# Proteome of wild-type Plasmodium falciparum gametocytes on day 3 of development (1 to 268 of 4292)

Plasmodium falciparum parasites were induced to form gametocytes in cultured human red blood cells. Whole infected-cell pellets were collected on day 3 of development and analysed on an Orbitrap Astral by data-independent acquisition. They serve as a wild-type reference in a study of gametocyte development.

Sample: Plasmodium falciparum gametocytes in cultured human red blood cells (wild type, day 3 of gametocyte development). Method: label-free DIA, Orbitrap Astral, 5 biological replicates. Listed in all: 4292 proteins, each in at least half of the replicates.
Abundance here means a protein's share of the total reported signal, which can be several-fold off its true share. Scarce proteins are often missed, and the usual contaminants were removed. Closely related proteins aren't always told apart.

| Rank | Gene name | Protein | Amount (%) |
| --- | --- | --- | --- |
| 1 | PF3D7_1105000 | Histone H4 | 1.6 |
| 2 | PF3D7_0320900 | Histone H2A | 1.6 |
| 3 | PF3D7_1105100 | Histone H2B | 1.5 |
| 4 | PF3D7_0610400 | Histone H3 | 1.2 |
| 5 | PF3D7_0423700 | Early transcribed membrane protein 4 | 1.1 |
| 6 | PF3D7_0714000 | Histone H2B | 0.97 |
| 7 | PF3D7_1357000 | Elongation factor 1-alpha | 0.92 |
| 8 | PF3D7_0827900 | Protein disulfide-isomerase | 0.67 |
| 9 | PF3D7_0617900 | Histone H3 | 0.67 |
| 10 | PF3D7_1352500 | Thioredoxin-related protein, putative | 0.64 |
| 11 | PF3D7_0818900 | Heat shock 70 kDa protein | 0.61 |
| 12 | AQP | Aquaglyceroporin | 0.58 |
| 13 | ALBA3 | Endonuclease ALBA3 | 0.56 |
| 14 | PF3D7_1038000.2 | Antigen UB05 | 0.54 |
| 15 | PF3D7_0831700 | Heat shock 70 kDa protein | 0.53 |
| 16 | PF3D7_1471100 | Exported protein 2 | 0.51 |
| 17 | PF3D7_1456800 | H(+)-exporting diphosphatase | 0.47 |
| 18 | PF3D7_1033200 | Early transcribed membrane protein 10.2 | 0.46 |
| 19 | PF3D7_0917900 | Endoplasmic reticulum chaperone BIP | 0.46 |
| 20 | PF45/48 | Gametocyte surface protein P45/48 | 0.43 |
| 21 | ACT1 | Actin-1 | 0.42 |
| 22 | PF3D7_1462800 | Glyceraldehyde-3-phosphate dehydrogenase | 0.39 |
| 23 | PF3D7_1037300 | ADP/ATP translocase | 0.38 |
| 24 | 14-3-3I | 14-3-3 protein I | 0.37 |
| 25 | PF3D7_0903200 | Ras-related protein RAB7 | 0.37 |
| 26 | PF3D7_0520000 | 40S ribosomal protein S9, putative | 0.36 |
| 27 | PF3D7_0422400 | 40S ribosomal protein S19 | 0.36 |
| 28 | PF3D7_1129000 | Spermidine synthase | 0.35 |
| 29 | PF3D7_1365900 | Ubiquitin-60S ribosomal protein L40 | 0.35 |
| 30 | PF3D7_1477700 | Plasmodium RESA N-terminal domain-containing protein | 0.35 |
| 31 | PF3D7_1457000 | Signal peptide peptidase | 0.35 |
| 32 | ALBA1 | DNA/RNA-binding protein ALBA1 | 0.35 |
| 33 | PF3D7_1121600 | Exported protein 1 | 0.35 |
| 34 | PF3D7_1117700 | GTP-binding nuclear protein | 0.34 |
| 35 | PF3D7_0424600 | Plasmodium RESA N-terminal domain-containing protein | 0.34 |
| 36 | GAP50 | Glideosome-associated protein 50 | 0.33 |
| 37 | PF3D7_0525800 | Inner membrane complex protein 1g, putative | 0.33 |
| 38 | PF3D7_1466100 | Serine/threonine-protein phosphatase | 0.32 |
| 39 | PF3D7_1105800 | Uncharacterized protein | 0.32 |
| 40 | ALBA4 | DNA/RNA-binding protein ALBA4 | 0.31 |
| 41 | PF3D7_0516200 | 40S ribosomal protein S11 | 0.31 |
| 42 | PF3D7_0500800 | Mature parasite-infected erythrocyte surface antigen | 0.3 |
| 43 | PF3D7_1421200 | 40S ribosomal protein S25 | 0.29 |
| 44 | Pfs16 | Parasitophorous vacuole membrane protein S16 | 0.29 |
| 45 | PF3D7_1222300 | Endoplasmin, putative | 0.29 |
| 46 | PF3D7_1237700 | TMEM205-like domain-containing protein | 0.29 |
| 47 | PF3D7_1105400 | 40S ribosomal protein S4 | 0.29 |
| 48 | PF3D7_0507100 | Large ribosomal subunit protein uL4 | 0.28 |
| 49 | PF3D7_1224300 | Polyadenylate-binding protein | 0.28 |
| 50 | PF3D7_1346100 | Protein transport protein SEC61 subunit alpha | 0.28 |
| 51 | PF3D7_1006800 | Single-strand telomeric DNA-binding protein GBP2, putative | 0.28 |
| 52 | PF3D7_0912400 | Alkaline phosphatase, putative | 0.28 |
| 53 | PF3D7_0925900 | Parasitophorous vacuolar protein 5, putative | 0.27 |
| 54 | PF3D7_1447000 | Small ribosomal subunit protein uS5 | 0.27 |
| 55 | PF3D7_0617800 | Histone H2A | 0.27 |
| 56 | PMI | Plasmepsin I | 0.27 |
| 57 | PF3D7_1102500 | Plasmodium RESA N-terminal domain-containing protein | 0.27 |
| 58 | PF3D7_1410400 | Rhoptry-associated protein 1 | 0.27 |
| 59 | MSP1 | Merozoite surface protein 1 | 0.27 |
| 60 | PF3D7_1309100 | 60S ribosomal protein L24, putative | 0.26 |
| 61 | PF3D7_0517000 | 60S ribosomal protein L12, putative | 0.25 |
| 62 | PF3D7_0316800 | 40S ribosomal protein S15A, putative | 0.25 |
| 63 | PF3D7_0813300 | Nucleoplasmin-like domain-containing protein | 0.25 |
| 64 | PF3D7_1134000 | Heat shock protein 70 | 0.25 |
| 65 | PF3D7_0202000 | Knob-associated histidine-rich protein | 0.25 |
| 66 | PF3D7_1358800 | 40S ribosomal protein S15 | 0.24 |
| 67 | PF3D7_1232100 | 60 kDa chaperonin | 0.24 |
| 68 | ERC | Endoplasmic reticulum-resident calcium binding protein | 0.24 |
| 69 | PF3D7_0619400 | Cell division cycle protein 48 homologue, putative | 0.24 |
| 70 | PF3D7_0618300 | 60S ribosomal protein L27a, putative | 0.24 |
| 71 | PF3D7_1473700 | Nucleoporin NUP116/NSP116, putative | 0.24 |
| 72 | PF3D7_1477300 | Uncharacterized protein | 0.24 |
| 73 | P113 | Surface protein P113 | 0.23 |
| 74 | PF3D7_0215000 | Acyl-CoA synthetase | 0.23 |
| 75 | PF3D7_0316600 | Formate-nitrite transporter | 0.23 |
| 76 | PF3D7_1126200 | 40S ribosomal protein S18, putative | 0.23 |
| 77 | PF3D7_1144900 | Ras-related protein Rab-6 | 0.23 |
| 78 | PF3D7_0813900 | 40S ribosomal protein S16, putative | 0.22 |
| 79 | PF3D7_1460300 | 60S ribosomal protein L29 | 0.22 |
| 80 | PF3D7_0914700 | Major facilitator superfamily-related transporter, putative | 0.22 |
| 81 | PF3D7_0317600 | 40S ribosomal protein S11, putative | 0.22 |
| 82 | PF3D7_1351400 | Large ribosomal subunit protein uL22 | 0.22 |
| 83 | PF3D7_0919100 | DnaJ protein, putative | 0.22 |
| 84 | PF3D7_1027300 | Peroxiredoxin | 0.22 |
| 85 | PF3D7_0523000 | Multidrug resistance protein 1 | 0.22 |
| 86 | PF3D7_1015600 | Heat shock protein 60 | 0.21 |
| 87 | PF3D7_1323100 | 60S ribosomal protein L6, putative | 0.21 |
| 88 | PF3D7_1342000 | 40S ribosomal protein S6 | 0.21 |
| 89 | PF3D7_0708400 | Heat shock protein 90 | 0.21 |
| 90 | PF3D7_1460700 | 60S ribosomal protein L27 | 0.21 |
| 91 | NT1 | Nucleoside transporter 1 | 0.21 |
| 92 | PF3D7_1431100 | PhIL1 interacting protein PIP2 | 0.21 |
| 93 | HT1 | Hexose transporter 1 | 0.21 |
| 94 | PFS230 | Gametocyte surface protein P230 | 0.21 |
| 95 | PF3D7_1320600 | Ras-related protein Rab-11A | 0.21 |
| 96 | PF3D7_0923900 | Polyadenylate-binding protein 2, putative | 0.2 |
| 97 | PF3D7_1341200 | 60S ribosomal protein L18a | 0.2 |
| 98 | PF3D7_0807300 | Ras-related protein Rab-18 | 0.2 |
| 99 | PF3D7_1117300 | Uncharacterized protein | 0.2 |
| 100 | PF3D7_1327300 | Uncharacterized protein | 0.2 |
| 101 | PF3D7_1027800 | 60S ribosomal protein L3 | 0.19 |
| 102 | PF3D7_0702400 | Small exported membrane protein 1 | 0.19 |
| 103 | PF3D7_0512600 | Ras-related protein Rab-1B | 0.19 |
| 104 | PF3D7_0517300 | Serine/arginine-rich splicing factor 1 | 0.19 |
| 105 | PF3D7_1468700 | RNA helicase | 0.19 |
| 106 | PF3D7_1465900 | 40S ribosomal protein S3 | 0.19 |
| 107 | OAT | Ornithine aminotransferase | 0.18 |
| 108 | CK1 | Casein kinase I | 0.18 |
| 109 | AK1 | Adenylate kinase 1 | 0.18 |
| 110 | PF3D7_1424100 | 60S ribosomal protein L5, putative | 0.18 |
| 111 | PF3D7_0422000 | Steroid dehydrogenase, putative | 0.18 |
| 112 | PF3D7_1434800 | Mitochondrial acidic protein MAM33, putative | 0.18 |
| 113 | PF3D7_0519400 | 40S ribosomal protein S24 | 0.17 |
| 114 | PF3D7_1325100 | ribose-phosphate diphosphokinase | 0.17 |
| 115 | PF3D7_1407100 | rRNA 2'-O-methyltransferase fibrillarin | 0.17 |
| 116 | PF3D7_1432100 | Voltage-dependent anion-selective channel protein, putative | 0.17 |
| 117 | PF3D7_1129100 | Parasitophorous vacuolar protein 1 | 0.17 |
| 118 | PMIII | Plasmepsin III | 0.17 |
| 119 | PF3D7_0217800 | 40S ribosomal protein S26 | 0.17 |
| 120 | PF3D7_1317200 | AP2 domain transcription factor AP2-FG, putative | 0.17 |
| 121 | PF3D7_0422300 | Tubulin alpha chain | 0.17 |
| 122 | PF3D7_0501600 | Rhoptry-associated protein 2 | 0.17 |
| 123 | PF3D7_1023700 | Uncharacterized protein | 0.17 |
| 124 | PF3D7_1016900 | Early transcribed membrane protein 10.3 | 0.17 |
| 125 | PF3D7_1142500 | 60S ribosomal protein L28 | 0.17 |
| 126 | RhopH2 | High molecular weight rhoptry protein 2 | 0.16 |
| 127 | PF3D7_1104400 | Thioredoxin-like mero protein | 0.16 |
| 128 | PF3D7_1331800 | 60S ribosomal protein L23, putative | 0.16 |
| 129 | PF3D7_1130200 | 60S acidic ribosomal protein P0 | 0.16 |
| 130 | PF3D7_0318500 | Uncharacterized protein | 0.16 |
| 131 | TRXR | Thioredoxin reductase | 0.16 |
| 132 | PF3D7_1116800 | Heat shock protein 101 | 0.16 |
| 133 | PF3D7_1441200 | 60S ribosomal protein L1, putative | 0.16 |
| 134 | PF3D7_0629200 | DnaJ protein, putative | 0.16 |
| 135 | PF3D7_1302800 | 40S ribosomal protein S7 | 0.15 |
| 136 | PF3D7_0810600 | RNA helicase | 0.15 |
| 137 | PF3D7_1431700 | 60S ribosomal protein L14, putative | 0.15 |
| 138 | PF3D7_1439800 | Vesicle-associated membrane protein, putative | 0.15 |
| 139 | RhopH3 | High molecular weight rhoptry protein 3 | 0.15 |
| 140 | PF3D7_1011800 | PRE-binding protein | 0.15 |
| 141 | PMIV | Plasmepsin IV | 0.15 |
| 142 | PF3D7_1338200 | 60S ribosomal protein L6, putative | 0.14 |
| 143 | PF3D7_0719600 | 60S ribosomal protein L11a, putative | 0.14 |
| 144 | PF3D7_1370300 | Membrane associated histidine-rich protein 1 | 0.14 |
| 145 | PF3D7_0806800 | V-type proton ATPase subunit a, putative | 0.14 |
| 146 | RPS3A | Small ribosomal subunit protein eS1 | 0.14 |
| 147 | PF3D7_1002900 | Uncharacterized protein | 0.14 |
| 148 | PF3D7_0306900 | 40S ribosomal protein S23, putative | 0.14 |
| 149 | PF3D7_1436300 | Translocon component PTEX150 | 0.13 |
| 150 | PF3D7_0935900 | Ring-exported protein 1 | 0.13 |
| 151 | PF3D7_1318800 | Translocation protein SEC63, putative | 0.13 |
| 152 | PF3D7_1459400 | Uncharacterized protein | 0.13 |
| 153 | PF3D7_1473200 | DnaJ protein, putative | 0.13 |
| 154 | PF3D7_0416800 | Small GTP-binding protein sar1 | 0.13 |
| 155 | PF3D7_1242700 | 40S ribosomal protein S17, putative | 0.13 |
| 156 | RPS2 | Small ribosomal subunit protein uS2 | 0.13 |
| 157 | PF3D7_1451100 | Elongation factor 2 | 0.13 |
| 158 | PF3D7_0307200 | 60S ribosomal protein L7, putative | 0.13 |
| 159 | PF3D7_1235700 | ATP synthase subunit beta | 0.13 |
| 160 | GAP45 | Glideosome-associated protein 45 | 0.13 |
| 161 | PF07_0086 | Uncharacterized membrane protein | 0.13 |
| 162 | PF3D7_1438900 |  | 0.13 |
| 163 | PF3D7_0217100 | ATP synthase subunit alpha | 0.12 |
| 164 | PF3D7_1410600 | protein-synthesizing GTPase | 0.12 |
| 165 | PF3D7_0929200 | RNA-binding protein, putative | 0.12 |
| 166 | ARF1 | ADP-ribosylation factor 1 | 0.12 |
| 167 | PF3D7_0716300 | CCAAT-box DNA binding protein subunit B | 0.12 |
| 168 | PF3D7_1130100 | 60S ribosomal protein L38 | 0.12 |
| 169 | PF3D7_0823200 | RNA-binding protein, putative | 0.12 |
| 170 | PF3D7_0102200 | Ring-infected erythrocyte surface antigen | 0.12 |
| 171 | PF3D7_1203700 | Nucleosome assembly protein | 0.12 |
| 172 | PF3D7_1404900 | Uncharacterized protein | 0.12 |
| 173 | PF3D7_1424400 | 60S ribosomal protein L7a | 0.12 |
| 174 | PF3D7_1409800 | CUGBP Elav-like family member 2, putative | 0.12 |
| 175 | PF3D7_0106300 | P-type Ca(2+) transporter | 0.12 |
| 176 | PF3D7_0829200 | Prohibitin | 0.12 |
| 177 | PF3D7_0826700 | Receptor for activated c kinase | 0.12 |
| 178 | PF3D7_1423700 | NTF2 domain-containing protein | 0.12 |
| 179 | CRT | Chloroquine resistance transporter | 0.12 |
| 180 | PF3D7_0513600 | Deoxyribodipyrimidine photo-lyase | 0.12 |
| 181 | PF3D7_1024800 | Exported protein 3 | 0.12 |
| 182 | PF3D7_1466900 | Rhoptry protein | 0.11 |
| 183 | PF3D7_1437900 | HSP40, subfamily A | 0.11 |
| 184 | PF3D7_1466800 | Uncharacterized protein | 0.11 |
| 185 | PF3D7_0614500 | 60S ribosomal protein L19 | 0.11 |
| 186 | PF3D7_0921900 | Uncharacterized protein | 0.11 |
| 187 | PF3D7_0713700 | Transmembrane protein | 0.11 |
| 188 | PF3D7_0517400 | FACT complex subunit | 0.11 |
| 189 | PF3D7_0721600 | 40S ribosomal protein S5, putative | 0.11 |
| 190 | PF3D7_0503300 | Serine/arginine-rich splicing factor 12 | 0.11 |
| 191 | RPS12 | Small ribosomal subunit protein eS12 | 0.11 |
| 192 | PF3D7_0612100 | Eukaryotic translation initiation factor 3 subunit L | 0.11 |
| 193 | PF3D7_1467600 | Uncharacterized protein | 0.11 |
| 194 | PF3D7_0908500 | CLU central domain-containing protein | 0.11 |
| 195 | PF3D7_1004000 | 60S ribosomal protein L13, putative | 0.11 |
| 196 | PF3D7_1474900 | Trailer hitch homolog, putative | 0.11 |
| 197 | ATP4 | P-type sodium-transporting ATPase4 | 0.11 |
| 198 | PF3D7_1252100 | Rhoptry neck protein 3 | 0.11 |
| 199 | ALBA2 | DNA/RNA-binding protein ALBA2 | 0.11 |
| 200 | PF3D7_1310700 | RNA-binding protein, putative | 0.1 |
| 201 | PF3D7_1118500 | Nucleolar protein 56 | 0.1 |
| 202 | PF3D7_1417500 | H/ACA ribonucleoprotein complex subunit 4, putative | 0.1 |
| 203 | PF3D7_1103100 | 60S acidic ribosomal protein P1, putative | 0.1 |
| 204 | PF3D7_0821800 | Protein transport protein Sec61 subunit beta | 0.1 |
| 205 | PF3D7_1231100 | Ras-related protein Rab-2 | 0.1 |
| 206 | PF3D7_1206200 | Eukaryotic translation initiation factor 3 subunit C | 0.1 |
| 207 | PF3D7_0605100 | RNA-binding protein, putative | 0.1 |
| 208 | PF3D7_0719700 | 40S ribosomal protein S10, putative | 0.1 |
| 209 | PF3D7_0501500 | Rhoptry-associated protein 3 | 0.1 |
| 210 | PF3D7_1002400.1 | Transformer-2 protein homolog beta, putative | 0.1 |
| 211 | PF3D7_1445900 | RNA helicase | 0.099 |
| 212 | PF3D7_0415900 | Ribosomal protein L15 | 0.099 |
| 213 | PF3D7_1134100 | protein disulfide-isomerase | 0.099 |
| 214 | PF3D7_0532100 | Early transcribed membrane protein 5 | 0.099 |
| 215 | PF3D7_0524000 | Karyopherin beta | 0.098 |
| 216 | PF3D7_1010300 | Succinate dehydrogenase subunit 4, putative | 0.097 |
| 217 | PF3D7_1013300 | Uncharacterized protein | 0.096 |
| 218 | PF3D7_1333300 | Transmembrane emp24 domain-containing protein, putative | 0.095 |
| 219 | PF3D7_1010700 | Dolichyl-phosphate-mannose--protein mannosyltransferase, putative | 0.095 |
| 220 | PF3D7_0819600 | Ubiquitin-like domain-containing protein | 0.095 |
| 221 | PF3D7_0219400.1 | Ribosome associated membrane protein RAMP4, putative | 0.095 |
| 222 | PF3D7_0814000 | 60S ribosomal protein L13 | 0.094 |
| 223 | PF3D7_1129900 | Major facilitator superfamily-related transporter, putative | 0.094 |
| 224 | PF3D7_0628300.1 | Choline/ethanolaminephosphotransferase, putative | 0.094 |
| 225 | PF3D7_1328300 | Uncharacterized protein | 0.094 |
| 226 | PF3D7_0823800 | DnaJ protein, putative | 0.093 |
| 227 | PF3D7_1004400 | RNA-binding protein, putative | 0.093 |
| 228 | PF3D7_0920000 | Elongation of fatty acids protein | 0.092 |
| 229 | PF3D7_1123900 | H/ACA ribonucleoprotein complex subunit 2 | 0.091 |
| 230 | PF3D7_0528200 | Eukaryotic translation initiation factor 3 subunit E | 0.091 |
| 231 | PF3D7_0519700 | FoP domain-containing protein, putative | 0.091 |
| 232 | PF3D7_1344800 | aspartate carbamoyltransferase | 0.091 |
| 233 | PF3D7_1325400 | Malaria antigen | 0.09 |
| 234 | PF3D7_0501200 | Parasite-infected erythrocyte surface protein | 0.09 |
| 235 | PF3D7_0505700 | Uncharacterized protein | 0.09 |
| 236 | PF3D7_1439400 | Cytochrome b-c1 complex subunit Rieske, putative | 0.09 |
| 237 | PF3D7_1211400 | Heat shock protein DNAJ homologue Pfj4 | 0.09 |
| 238 | PF3D7_0933600 | Mitochondrial-processing peptidase subunit beta, putative | 0.089 |
| 239 | PF3D7_1109900 | 60S ribosomal protein L36 | 0.088 |
| 240 | PF3D7_1212000 | Glutathione peroxidase | 0.088 |
| 241 | PF3D7_0209800 | RNA helicase | 0.088 |
| 242 | PF3D7_1011000 | Inner membrane complex sub-compartment protein 1 | 0.088 |
| 243 | PF3D7_0114000 | Exported protein family 1 | 0.088 |
| 244 | PF3D7_1461800 | Uncharacterized protein | 0.088 |
| 245 | PF3D7_1246400 | Calmodulin | 0.087 |
| 246 | PF3D7_1413900 | DnaJ protein, putative | 0.087 |
| 247 | PF3D7_0811200 | ER membrane protein complex subunit 1 | 0.087 |
| 248 | PF3D7_1116100 | Serine esterase, putative | 0.087 |
| 249 | PF3D7_1462300 | GTP-binding protein, putative | 0.087 |
| 250 | PF3D7_1125100 | ATP synthase F0 subunit b-like protein, putative | 0.086 |
| 251 | PF3D7_1003600 | Inner membrane complex protein 1c, putative | 0.086 |
| 252 | PF3D7_1115600 | Peptidyl-prolyl cis-trans isomerase | 0.086 |
| 253 | PF3D7_1012400 | Hypoxanthine phosphoribosyltransferase | 0.085 |
| 254 | PF3D7_1362700 | Uncharacterized protein | 0.085 |
| 255 | PF3D7_1236100 | Clustered-asparagine-rich protein | 0.085 |
| 256 | PF3D7_0811600 | Uncharacterized protein | 0.085 |
| 257 | PF3D7_1031000 | Ookinete surface protein P25 | 0.085 |
| 258 | PF3D7_1433500 | DNA topoisomerase 2 | 0.084 |
| 259 | PF3D7_0515700 | Glideosome-associated protein 40, putative | 0.084 |
| 260 | PF3D7_1450500 | Uncharacterized protein | 0.084 |
| 261 | PF3D7_1406800 | Glideosome associated protein with multiple membrane spans 3 | 0.084 |
| 262 | PF3D7_1227100 | RNA helicase | 0.084 |
| 263 | PF3D7_1022400 | Serine/arginine-rich splicing factor 4 | 0.083 |
| 264 | PMT | Phosphoethanolamine N-methyltransferase | 0.083 |
| 265 | PF3D7_0716800 | Eukaryotic translation initiation factor 3 subunit I | 0.083 |
| 266 | PF3D7_1340700 | Ras-related protein Rab-11B | 0.083 |
| 267 | PF3D7_0812400 | Importin subunit alpha | 0.083 |
| 268 | PF3D7_1423400 | Uncharacterized protein | 0.083 |

Besides histones and translation factors, the most abundant proteins include early transcribed membrane proteins (ETRAMP4, ETRAMP10.2), the parasitophorous vacuole proteins EXP1 and EXP2, and RESA-domain proteins. These are also abundant in asexual blood stages. The asexual trophozoite antigen MESA and PfEMP1 are present too, and the early gametocyte marker Pfs16 ranks below many of these proteins, so the culture likely still contains many asexual parasites.